# Pseudomonas aeruginosa nnrD (Bifunctional NAD(P)H-hydrate repair enzyme) [Q9HUL5]

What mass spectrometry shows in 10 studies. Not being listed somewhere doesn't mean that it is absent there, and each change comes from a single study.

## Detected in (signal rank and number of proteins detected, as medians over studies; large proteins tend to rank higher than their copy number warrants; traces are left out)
cultured cells (Pseudomonas aeruginosa with Pseudomonas phage WCHPA-P1) — no. 1100 of 3400 (1 study)
cultured cells — no. 1200 of 3100 (8 studies, middle half 950 to 1500)
cultured cells (Pseudomonas aeruginosa with Pseudomonas phage phiKZ) — no. 1300 of 3000 (2 studies, 910 to 1700)